# Polar metabolites in mouse liver extracted with a methanol and ascorbate buffer containing Ellman's reagent

Liver from C57BL/6 mice was extracted with a methanol, ammonium acetate and sodium ascorbate buffer that also contained Ellman's reagent (DTNB). The extracts were profiled by HILIC LC-MS. DTNB reacts with free thiols, so it is used to trap reduced glutathione and similar compounds at the moment of extraction and stop them oxidising artificially.

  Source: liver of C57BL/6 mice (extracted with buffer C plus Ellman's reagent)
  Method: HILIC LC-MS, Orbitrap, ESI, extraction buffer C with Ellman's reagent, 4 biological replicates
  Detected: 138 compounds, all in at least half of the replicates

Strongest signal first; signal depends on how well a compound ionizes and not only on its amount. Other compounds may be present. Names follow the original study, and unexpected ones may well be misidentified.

1. Betaine
2. Glycerophosphocholine
3. CAR 2:0
4. Glutamine
5. Lactic acid
6. Phosphocholine
7. Carnitine
8. Histidine
9. Nicotinamide
10. Taurine
11. Creatine
12. Proline
13. Hypoxanthine
14. Phenylalanine
15. CAR 4:0
16. Adenosine
17. Glutathione
18. AMP
19. Malic acid
20. Inosine
21. Leucine
22. NAD+
23. Alanine
24. Glycerol 3-phosphate
25. CAR 3:0
26. Lysine
27. Uric acid
28. S-Adenosylmethionine
29. S-Adenosylhomocysteine
30. 2-Hydroxyglutaric acid
31. Glutamic acid
32. Tyrosine
33. N-Acetylglutamine
34. UMP
35. Succinic acid
36. Xanthine
37. Isoleucine
38. Valine
39. Pantothenic acid
40. Itaconic acid
41. Uracil
42. Threonine
43. Methionine
44. Tryptophan
45. Arginine
46. Adenine
47. Glucose
48. 3-Hydroxybutyric acid
49. Dimethylglycine
50. Hydroxyproline or 5-Aminolevulinic acid
51. Citrulline
52. Glutathione disulfide
53. IMP
54. CAR 5:0
55. Ornithine
56. ADP
57. UDP-N-acetylglucosamine
58. N-Acetylglutamic acid
59. Pipecolic acid
60. GMP
61. UDP-hexose
62. UDP
63. Glyceric acid
64. Creatinine
65. Palmitic acid
66. Aspartic acid
67. Asymmetric dimethylarginine
68. NADP+
69. Fructose 6-phosphate or Glucose 1-phosphate
70. Glucose 6-phosphate
71. Fumaric acid
72. beta-Alanine
73. Saccharopine
74. Acetyl-CoA
75. 2-Hydroxybutyric acid
76. Sedoheptulose 7-phosphate
77. NADH
78. GABA
79. Phosphoethanolamine
80. 2-Aminobutyric acid
81. Asparagine
82. Serine
83. Choline
84. 3-Phosphoglyceric acid
85. 2-Aminoadipic acid
86. Guanosine
87. Glycine
88. Guanidoacetic acid
89. Xanthosine
90. 3-Ureidopropionic acid
91. Argininosuccinic acid
92. N-Acetylserine
93. N2-Acetyllysine
94. 2-Oxoglutaric acid
95. Anserine
96. Homocitrulline
97. Sarcosine
98. Guanine
99. Citric acid
100. Urocanic acid
101. Cystathionine
102. Dihydroxyacetone phosphate
103. ATP
104. Pseudouridine
105. Cytidine
106. Phosphocreatine
107. NADPH
108. Deoxycytidine
109. Uridine
110. Hypotaurine
111. CMP
112. Kynurenine
113. N-Acetylornithine
114. 5'-Methylthioadenosine
115. Carnosine
116. gamma-Glutamylalanine
117. 6-Phosphogluconic acid
118. cis-Aconitic acid
119. Ribose 1-phosphate
120. Erythrose 4-phosphate
121. Fructose 1,6-bisphosphate
122. 4-Aminobenzoic acid
123. N-Acetylaspartic acid
124. Methionine sulfoxide
125. cAMP
126. N-Acetylphenylalanine
127. N-Formylmethionine
128. Phosphoenolpyruvic acid
129. N-Acetylmethionine
130. Ribose 5-phosphate or Ribulose 5-phosphate
131. GDP
132. Orotic acid
133. Pyridoxal
134. AICAR
135. Glyceraldehyde 3-phosphate
136. Biotin
137. dTTP
138. CDP

Free glutathione ranks much lower here than is usual for liver, because DTNB converts thiols into mixed disulfide adducts; its intensity therefore does not reflect the tissue's glutathione content. Otherwise the list resembles liver, with betaine, glycerophosphocholine, acetylcarnitine, glutamine and phosphocholine among the most intense metabolites.